## TSTD1, Thiosulfate sulfurtransferase like domain containing 1, Bos taurus [F1MW03]

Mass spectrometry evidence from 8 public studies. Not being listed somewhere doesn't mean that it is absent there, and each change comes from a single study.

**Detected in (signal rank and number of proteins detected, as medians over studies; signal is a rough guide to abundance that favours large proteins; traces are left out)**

  4-6 cell embryo  no. 740 of 1600 (1 study)
  embryo  no. 770 of 1700 (1 study)
  8-12 cell embryo  no. 910 of 1600 (1 study)
  rumen epithelium  no. 1500 of 3000 (1 study)
  testis  no. 1900 of 4400 (1 study)
  anterior pituitary  no. 1900 of 3800 (1 study)
  submandibular gland  no. 2000 of 3100 (1 study)
  kidney  no. 3000 of 5200 (1 study)

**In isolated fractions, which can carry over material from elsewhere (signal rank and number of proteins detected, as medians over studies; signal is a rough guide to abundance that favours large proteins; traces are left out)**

  heart, mitochondria  no. 860 of 3500 (1 study)